Title: Chlorocebus sabaeus AP complex subunit sigma (AP3S1) [A0A0D9RQQ1]

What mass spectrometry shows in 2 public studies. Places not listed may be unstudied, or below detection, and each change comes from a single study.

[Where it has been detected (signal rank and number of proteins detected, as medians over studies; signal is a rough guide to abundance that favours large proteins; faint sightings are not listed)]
Vero E6 cells (Chlorocebus sabaeus with Severe acute respiratory syndrome coronavirus 2)  no. 2100 of 6100 (1 study)
Vero E6 cells  no. 2400 of 6100 (1 study)
COS-7 cells  no. 3100 of 7900 (1 study)